# METTL26 (Methyltransferase like 26) in Chlorocebus sabaeus

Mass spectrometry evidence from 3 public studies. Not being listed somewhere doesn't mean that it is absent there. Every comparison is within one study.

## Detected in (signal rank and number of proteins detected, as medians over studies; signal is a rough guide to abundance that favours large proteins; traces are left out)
  Vero E6 cells (Chlorocebus sabaeus with Severe acute respiratory syndrome coronavirus 2) [#2800 of 5200 (2 studies, 2000 to 3600)]
  Vero E6 cells [#2900 of 5100 (2 studies, 1800 to 4000)]
  COS-7 cells [#3900 of 7900 (1 study)]